RIF1 Replication timing regulatory factor 1 in Bos taurus [E1BCK1]

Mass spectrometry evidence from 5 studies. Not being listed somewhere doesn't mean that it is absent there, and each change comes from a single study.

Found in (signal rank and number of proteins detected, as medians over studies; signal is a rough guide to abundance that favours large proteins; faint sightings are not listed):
- testis  no. 1300 of 4400 (1 study)
- blastocyst  no. 970 of 2200 (2 studies, 330 to 1600)

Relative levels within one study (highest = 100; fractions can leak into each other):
- blastocyst 100, 4-6 cell embryo 16, 8-12 cell embryo 16

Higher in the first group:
- blastocyst vs 8-12 cell stage — pools of 4 in vivo-developed embryos from Holstein donor cows — quantified only in blastocyst (n=4)

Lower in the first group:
- conventional differentiation medium vs undifferentiated myoblasts in myoblast medium — primary bovine myoblast lines derived from skeletal muscle and expanded in culture — 1.6× (n=2)